## Pseudomonas aeruginosa cheR2 Chemotaxis protein methyltransferase 2

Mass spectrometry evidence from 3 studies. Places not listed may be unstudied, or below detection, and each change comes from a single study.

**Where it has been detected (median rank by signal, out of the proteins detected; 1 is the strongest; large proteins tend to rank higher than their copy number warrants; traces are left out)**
- cultured cells; #1700 of 4100 (1 study)

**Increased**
- 10 µM D3 vs DMSO — Pseudomonas aeruginosa PAO1 cells — 1.8× (n=4)

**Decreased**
- oxaborole-resistant mutant 5 vs wild type — Pseudomonas aeruginosa cultured in LB medium to early stationary phase — 1.7× (n=4)
- oxaborole-resistant mutant 11 vs wild type — Pseudomonas aeruginosa cultured in LB medium to early stationary phase — quantified only in Wild type (n=4)